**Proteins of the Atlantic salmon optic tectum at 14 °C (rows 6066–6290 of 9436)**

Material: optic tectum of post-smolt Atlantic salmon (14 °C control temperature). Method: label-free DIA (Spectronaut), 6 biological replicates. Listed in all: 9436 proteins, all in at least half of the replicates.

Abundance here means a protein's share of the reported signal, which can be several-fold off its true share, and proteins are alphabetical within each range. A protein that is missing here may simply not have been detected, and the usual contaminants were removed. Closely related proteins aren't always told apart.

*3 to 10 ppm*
symbol	description
adpgk	ADP-dependent glucokinase isoform X1
arhgap21	Rho GTPase-activating protein 21 isoform X1
ccdc127	Coiled-coil domain-containing protein 127
ccdc47	PAT complex subunit CCDC47
cfi	Complement factor I
cnnm2	Metal transporter
cog1	Conserved oligomeric Golgi complex subunit 1
crabp2	Cellular retinoic acid-binding protein 2
CTBL1	Beta-catenin-like protein 1
cyth3	Cytohesin-3
djc16	DnaJ homolog subfamily C member 16
efr3a	Protein EFR3 homolog A isoform X1
EHD4	EH domain-containing protein 4
exog	Nuclease EXOG, mitochondrial
EXOS4	Exosome complex exonuclease RRP41
exosc5	Exosome complex component RRP46 isoform X1
f131b	FAM131B isoform X1
fbx42	F-box only protein 42 isoform X1
FKBP8	peptidylprolyl isomerase
glb1	Beta-galactosidase
gpt2	alanine transaminase
HYEP	Epoxide hydrolase 1
i2c3	Protein argonaute-3
ikbkap	Elongator complex protein 1
IMP3	U3 small nucleolar ribonucleoprotein protein IMP3
kctd4	BTB/POZ domain-containing protein KCTD4
lama2	Laminin subunit alpha-2
lcn2	Neutrophil gelatinase-associated lipocalin isoform X1
LOC100194627	Transcription factor BTF3
LOC100195798	Caprin-1 isoform X1
LOC100196662	Serine (Or cysteine) proteinase inhibitor clade E, nexin, plasminogen activator inhibitor type 1-like
LOC106560436	Protein ERGIC-53-like
LOC106560502	Torsin-1A-interacting protein 2-like
LOC106561371	Bcl-2-like protein 13
LOC106561448	Engulfment and cell motility protein 3-like isoform X1
LOC106561615	SH3 and multiple ankyrin repeat domains protein 2-like isoform X1
LOC106561729	Tumor protein p53-inducible protein 11
LOC106561774	Disintegrin and metalloproteinase domain-containing protein 10-like
LOC106561796	Protein quaking-A isoform X1
LOC106562619	Ras GTPase-activating-like protein IQGAP1
LOC106562668	Very-long-chain (3R)-3-hydroxyacyl-CoA dehydratase
LOC106562755	Ras-related protein Rab-11A-like
LOC106563272	Regulator of G-protein signaling 3-like isoform X1
LOC106565726	Band 4.1-like protein 1 isoform X1
LOC106565810	Carbonic anhydrase
LOC106565901	Rho guanine nucleotide exchange factor 10-like protein isoform X1
LOC106566308	Transcription elongation factor
LOC106566770	Hexosyltransferase
LOC106567098	Alpha-tocopherol transfer protein-like isoform X1
LOC106567149	78 kDa glucose-regulated protein
LOC106567384	N-acetylaspartylglutamate synthase
LOC106567425	Tetratricopeptide repeat protein 1-like
LOC106567625	non-specific serine/threonine protein kinase
LOC106567893	Transcription initiation factor TFIID subunit 9-like isoform X1
LOC106568188	Glycolipid transfer protein-like
LOC106568272	Tricarboxylate transport protein, mitochondrial
LOC106568348	Guanine nucleotide-binding protein G(Q) subunit alpha-like
LOC106568756	Uncharacterized protein isoform X1
LOC106568935	Calsyntenin-2-like isoform X1
LOC106569167	Solute carrier family 22 member 23-like
LOC106569218	Cullin-1-like
LOC106570752	ubiquitinyl hydrolase 1
LOC106570801	Calcium/calmodulin-dependent protein kinase type II subunit beta-like
LOC106571085	Signal-induced proliferation-associated 1-like protein 1 isoform X1
LOC106571245	Rab-like protein 6 isoform X2
LOC106571473	Inverted formin-2-like isoform X1
LOC106571945	Voltage-dependent L-type calcium channel subunit beta-3-like isoform X1
LOC106572152	N-terminal EF-hand calcium-binding protein 1-like
LOC106572173	Serine/threonine-protein kinase 38-like isoform X1
LOC106573836	Kinesin-like protein
LOC106574129	Protein phosphatase inhibitor 2-like
LOC106574144	Mitofusin-1-like
LOC106574264	protein-tyrosine-phosphatase
LOC106574302	Trafficking protein particle complex subunit 10-like isoform X1
LOC106574449	Cytoplasmic protein
LOC106574616	28S ribosomal protein S9, mitochondrial-like
LOC106574742	Ubiquitin-protein ligase E3A
LOC106575396	Uncharacterized protein C1orf43-like isoform X3
LOC106575602	Gap junction protein
LOC106576580	Ubiquitin-like modifier-activating enzyme 6
LOC106576676	Beta-2-microglobulin
LOC106576711	Uncharacterized protein LOC106576711 isoform X1
LOC106576747	Echinoderm microtubule-associated protein-like 4 isoform X1
LOC106576885	Ubiquitin-like protein ATG12
LOC106578147	Dysferlin-like
LOC106578183	UDP-glucose 4-epimerase
LOC106578577	Cadherin-10-like
LOC106578868	Cerebellar degeneration-related protein 2-like
LOC106579022	RNA-binding protein with serine-rich domain 1-like
LOC106579408	Integrin alpha-X-like
LOC106579490	Disco-interacting protein 2 homolog C-like
LOC106579843	NFU1 iron-sulfur cluster scaffold homolog, mitochondrial
LOC106579998	Negative elongation factor B-like
LOC106580138	Ras GTPase-activating protein 1-like isoform X1
LOC106580817	non-specific serine/threonine protein kinase
LOC106581015	Olfactory marker protein-like
LOC106581150	Rho GTPase-activating protein 32-like isoform X1
LOC106581255	Calpain-7-like
LOC106581335	Integrin-linked protein kinase
LOC106581404	PCTP-like protein
LOC106581537	1,4-alpha-glucan-branching enzyme-like
LOC106581933	Diacylglycerol kinase
LOC106581983	Cytoplasmic protein
LOC106582019	Guanine nucleotide exchange factor DBS-like isoform X1
LOC106582158	receptor protein-tyrosine kinase
LOC106582260	DnaJ homolog subfamily C member 10
LOC106582367	DnaJ homolog subfamily B member 11-like
LOC106582390	Signal recognition particle 14 kDa protein
LOC106582557	Unconventional myosin-X-like
LOC106582748	Importin-9-like
LOC106583009	Solute carrier family 2, facilitated glucose transporter member 1-like
LOC106584162	Epoxide hydrolase 4-like
LOC106584282	Protein zyg-11 homolog isoform X1
LOC106584286	Enoyl-CoA hydratase domain-containing protein 2, mitochondrial-like isoform X1
LOC106584389	Alpha/beta hydrolase domain-containing protein 17A-like isoform X1
LOC106584429	E3 SUMO-protein ligase PIAS4-like
LOC106584961	Isotocin-neurophysin IT 2
LOC106585119	Condensin complex subunit 2
LOC106585272	Membrane-associated phosphatidylinositol transfer protein 2-like isoform X1
LOC106586020	Fas apoptotic inhibitory molecule 1-like
LOC106586946	Ras-associated and pleckstrin homology domains-containing protein 1-like
LOC106587111	Growth factor receptor-bound protein 2-like
LOC106587215	Trans-1,2-dihydrobenzene-1,2-diol dehydrogenase-like
LOC106587517	Pleckstrin homology domain-containing family A member 7-like
LOC106587541	Transmembrane protein 9B-like
LOC106587550	Switch-associated protein 70-like isoform X1
LOC106587603	Protein unc-13 homolog C-like
LOC106587708	COP9 signalosome complex subunit 2-like isoform X1
LOC106587751	Tumor suppressor p53-binding protein 1-like
LOC106588176	Protein S100
LOC106588463	NADH dehydrogenase [ubiquinone] iron-sulfur protein 5
LOC106590179	Protein scribble homolog isoform X1
LOC106590513	Voltage-dependent P/Q-type calcium channel subunit alpha-1A-like
LOC106590882	Protocadherin alpha-C2-like isoform X1
LOC106592370	Polypyrimidine tract-binding protein 3-like
LOC106592729	GPI transamidase component PIG-S-like
LOC106593922	2-hydroxyacid dehydrogenase SE_1879
LOC106594142	Regulator of G-protein signaling 12-like
LOC106594148	non-specific serine/threonine protein kinase
LOC106594223	Exportin-1-like
LOC106594513	SH3 and multiple ankyrin repeat domains protein 1-like
LOC106596399	Protocadherin gamma-C5-like
LOC106598067	Paraoxonase
LOC106599033	Serine/threonine protein phosphatase 2A regulatory subunit
LOC106599036	Mitochondrial import inner membrane translocase subunit TIM44
LOC106599662	Vacuolar protein sorting-associated protein 4B isoform X1
LOC106600746	Double C2-like domain-containing protein alpha isoform X1
LOC106601038	C1q-related factor-like
LOC106601178	NF-kappa-B inhibitor alpha-like
LOC106601611	LIM domain-containing protein 2-like isoform X1
LOC106602884	Junctional adhesion molecule A
LOC106603045	Zinc finger and BTB domain-containing protein 20-like
LOC106603525	Coxsackievirus and adenovirus receptor homolog
LOC106603827	NACHT, LRR and PYD domains-containing protein 3-like
LOC106604312	Ankyrin repeat and KH domain-containing protein 1-like
LOC106604536	Dihydropteridine reductase-like
LOC106604986	Plectin-like
LOC106605409	DnaJ homolog subfamily C member 27 isoform X1
LOC106606609	Mitochondrial thiamine pyrophosphate carrier-like
LOC106606767	Uncharacterized protein LOC106606767
LOC106607175	Protein LSM12 homolog A
LOC106607493	Ubiquitin-conjugating enzyme E2 Z-like
LOC106607797	Plasminogen
LOC106607800	Uncharacterized protein C1orf198 homolog
LOC106607983	polyribonucleotide nucleotidyltransferase
LOC106608146	Kelch repeat and BTB domain-containing protein 11-like
LOC106608275	Zinc finger CCCH domain-containing protein 14
LOC106608446	Protein canopy homolog 3-like
LOC106608522	NACHT and WD repeat domain-containing protein 2-like
LOC106608863	Fatty-acid amide hydrolase 2-A-like
LOC106609564	UHRF1-binding protein 1-like isoform X1
LOC106609801	YEATS domain-containing protein 4
LOC106610186	Lipopolysaccharide-responsive and beige-like anchor protein
LOC106610255	Coronin
LOC106610487	Protein TANC2-like isoform X1
LOC106610650	Vacuolar protein-sorting-associated protein 25
LOC106610675	Heterogeneous nuclear ribonucleoprotein R-like isoform X1
LOC106610693	Unconventional myosin-VI
LOC106611481	E3 ubiquitin-protein ligase TRIM9-like
LOC106611549	Prominin-1-A-like isoform X1
LOC106612075	ATP-binding cassette sub-family A member 5-like isoform X1
LOC106612392	Striatin-4-like isoform X1
LOC106612957	Beta-galactosidase
LOC106613117	26S proteasome non-ATPase regulatory subunit 2
LOC106613149	Heterogeneous nuclear ribonucleoprotein R-like isoform X1
LSM2	U6 snRNA-associated Sm-like protein LSm2
lxn	Latexin isoform X1
map3k5	mitogen-activated protein kinase kinase kinase
mrpl38	39S ribosomal protein L38, mitochondrial
MRT4	Ribosome assembly factor mrt4
mta	Metallothionein A
ngly1	Peptide-N(4)-(N-acetyl-beta-glucosaminyl)asparagine amidase
NO29	Nucleoplasmin-like protein NO29
NPL	N-acetylneuraminate lyase
NR2CA	Nuclear receptor 2C2-associated protein
parp10	Poly [ADP-ribose] polymerase
pde12	2',5'-phosphodiesterase 12
PEAM3	Phosphoethanolamine N-methyltransferase 3
PEF1	Peflin
ptprz1	protein-tyrosine-phosphatase
pus7	Pseudouridylate synthase 7 homolog isoform X1
pym1b	Partner of Y14 and mago B
r3hdm2	R3H domain-containing protein 2 isoform X1
ralyl	RNA-binding Raly-like protein isoform X1
RFC4	Replication factor C subunit 4
RL37A	60S ribosomal protein L37a
RM01	39S ribosomal protein L1, mitochondrial
SAE1	SUMO-activating enzyme subunit 1
saraf	Store-operated calcium entry-associated regulatory factor
scamp2	Secretory carrier-associated membrane protein
SCLY	Selenocysteine lyase
sh2b2	SH2B adapter protein 2
slk	non-specific serine/threonine protein kinase
spa17	Sperm surface protein Sp17 isoform X1
spag7	Sperm-associated antigen 7 homolog
srd5a1	3-oxo-5alpha-steroid 4-dehydrogenase (NADP(+))
srek1	Splicing regulatory glutamine/lysine-rich protein 1 isoform X1
ssu72l	RNA polymerase II subunit A C-terminal domain phosphatase SSU72
THTPA	Thiamine-triphosphatase
tina1	Gamma-glutamylaminecyclotransferase
tma16	Translation machinery-associated protein 16
TMED7	Transmembrane emp24 domain-containing protein 7
usp16	Ubiquitin carboxyl-terminal hydrolase
wdr45	WD repeat domain phosphoinositide-interacting protein 4
ZC3HF	Zinc finger CCCH domain-containing protein 15